**Gallus gallus NCLN (BOS complex subunit NCLN)**

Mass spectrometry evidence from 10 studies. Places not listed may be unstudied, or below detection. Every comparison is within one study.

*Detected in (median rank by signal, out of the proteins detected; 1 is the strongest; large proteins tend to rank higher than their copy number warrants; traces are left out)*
  midbrain  rank 620 of 5800 (1 study)
  embryonic fibroblasts  rank 740 of 2300 (1 study)
  liver  rank 1300 of 5300 (1 study)
  DT40 cells  rank 1300 of 5100 (2 studies, 1100 to 1500)
  chondrogenic micromass culture  rank 1500 of 5900 (1 study)
  bursa of Fabricius (Gallus gallus with Reticuloendotheliosis virus)  rank 1900 of 5600 (1 study)
  brain  rank 3500 of 6300 (1 study)

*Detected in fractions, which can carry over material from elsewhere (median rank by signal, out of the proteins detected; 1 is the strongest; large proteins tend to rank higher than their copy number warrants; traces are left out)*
  pectoralis major muscle, sarcoplasmic reticulum  rank 480 of 1700 (1 study)

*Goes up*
  day 15 vs day 1 of chondrogenic culture [chondrogenic micromass cultures from chicken embryonic limb bud chondroprogenitor cells]: 1.6x (n=3)

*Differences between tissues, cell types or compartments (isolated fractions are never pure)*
  migrasomes (collagen) vs cell body [Gallus gallus embryo cells]: 3.5x higher (n=3)
  migrasomes (trypsin) vs cell body [Gallus gallus embryo cells]: 2.9x higher (n=2)